Title: ASXL2 (Putative Polycomb group protein ASXL2) in Gallus gallus [Q5ZM88]

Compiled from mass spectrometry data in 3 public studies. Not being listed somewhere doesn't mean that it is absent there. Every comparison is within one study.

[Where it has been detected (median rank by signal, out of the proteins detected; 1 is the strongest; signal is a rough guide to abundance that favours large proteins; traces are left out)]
• bursa of Fabricius (Gallus gallus with Reticuloendotheliosis virus) [#3900 of 5600 (1 study)]
• DT40 cells [#4200 of 6100 (1 study)]

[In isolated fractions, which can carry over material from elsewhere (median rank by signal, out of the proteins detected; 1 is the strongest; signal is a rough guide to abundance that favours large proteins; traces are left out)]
• DT40 cells, chromatin [#1500 of 5700 (1 study)]